Title: Paracoccidioides brasiliensis PADG_11379, 60S ribosomal protein L5

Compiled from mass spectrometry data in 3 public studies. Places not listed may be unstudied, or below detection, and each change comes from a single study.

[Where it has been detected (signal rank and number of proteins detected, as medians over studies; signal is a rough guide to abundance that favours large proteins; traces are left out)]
cultured cells	#100 of 1000 (2 studies, 83 to 120)
yeast cells	#190 of 1200 (1 study)

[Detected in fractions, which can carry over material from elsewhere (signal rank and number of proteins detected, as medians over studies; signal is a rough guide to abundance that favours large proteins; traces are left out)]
cultured cells, extracellular vesicles	#51 of 660 (1 study)